Caenorhabditis elegans puf-12 (Pumilio domain-containing protein 12)

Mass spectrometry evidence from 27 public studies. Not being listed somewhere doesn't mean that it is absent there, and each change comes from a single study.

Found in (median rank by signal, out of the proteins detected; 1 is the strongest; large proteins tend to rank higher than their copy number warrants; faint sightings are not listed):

  young adult [#250 of 4900 (3 studies, 180 to 290)]
  gonad [#190 of 2500 (1 study)]
  whole animal [#500 of 4700 (4 studies, 230 to 1000)]
  adult worm [#410 of 2100 (1 study)]
  larva [#530 of 3300 (1 study)]
  L4 larva [#810 of 3800 (2 studies, 800 to 810)]
  whole body [#1000 of 5200 (6 studies, 820 to 1800)]
  whole organism [#1100 of 4100 (6 studies, 540 to 1700)]
  intestine [#960 of 2100 (1 study)]
  dauer larva [#1400 of 3100 (1 study)]
  gravid adult [#1500 of 3400 (1 study)]

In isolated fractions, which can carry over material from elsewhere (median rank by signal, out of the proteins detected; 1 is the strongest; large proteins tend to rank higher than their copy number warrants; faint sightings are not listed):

  whole animal, insoluble fraction [#340 of 3900 (1 study)]
  L4 larva, mitochondria [#570 of 5900 (1 study)]
  whole animal, polysomes [#610 of 2900 (1 study)]

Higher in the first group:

  adult day 10 vs adult day 5 — single whole adult Caenorhabditis elegans worms — 1.7-fold (n=10)
  L3 larvae (exiting dauer) vs dauer larvae — whole daf-2(e1370) mutant Caenorhabditis elegans larvae — 7.8-fold (n=3)
  added Hsp16.2 vs no added chaperone — insoluble fraction of lysate from non-synchronized hsp-17 deletion Caenorhabditis elegans heated at 37 °C — 3.1-fold (n=4)
  ncl-1 RNAi vs control RNAi at adult day 6 — whole adult Caenorhabditis elegans worms fed E. coli HT115 — 1.8-fold (n=5)
  ncl-1 RNAi vs control RNAi at adult day 12 — whole adult Caenorhabditis elegans worms fed E. coli HT115 — 2.5-fold (n=5)

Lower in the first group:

  adult day 5 vs adult day 1 — single whole adult Caenorhabditis elegans worms — 2.3-fold (n=11)
  day 6 vs day 0, wild type — insoluble protein aggregates from Caenorhabditis elegans — 3.7-fold (n=3)
  added Hsp17 vs no added chaperone — soluble fraction of lysate from non-synchronized hsp-17 deletion Caenorhabditis elegans heated at 37 °C — 3.3-fold (n=4)
  added Sip1 vs no added chaperone — soluble fraction of lysate from non-synchronized hsp-17 deletion Caenorhabditis elegans heated at 37 °C — 2.3-fold (n=4)
  day 15 vs day 1 of adulthood, wild type — whole adult C. elegans worms — 1.8-fold (n=4)
  daf-2(e1370) vs wild type, both at day 15 of adulthood — whole adult C. elegans worms — 2.2-fold (n=4)
  tif-1A RNAi vs control RNAi at adult day 12 — whole adult Caenorhabditis elegans worms fed E. coli HT115 — 2.4-fold (n=5)
  adult day 12 vs adult day 2, both control RNAi — whole adult Caenorhabditis elegans worms fed E. coli HT115 — 2.8-fold (n=5)
  200 µg/mL silica nanoparticles vs water mock control — whole 4-day-old adult Caenorhabditis elegans EG1285 unc-47p::GFP GABAergic reporter worms — 1.6-fold (n=6)

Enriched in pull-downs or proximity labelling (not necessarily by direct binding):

  unmodified C RNA bait vs beads only — streptavidin bead pull-downs from gravid adult Caenorhabditis elegans lysate — 4.4-fold (n=3)

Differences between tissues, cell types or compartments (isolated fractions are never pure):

  gonad vs intestine, single-worm tissue — Caenorhabditis elegans — 8.8-fold higher (n=6)
  gonad vs intestine, tissue pooled from five worms — Caenorhabditis elegans — 2.8-fold higher (n=4)
  gonad vs intestine — Caenorhabditis elegans — 15-fold higher (n=3)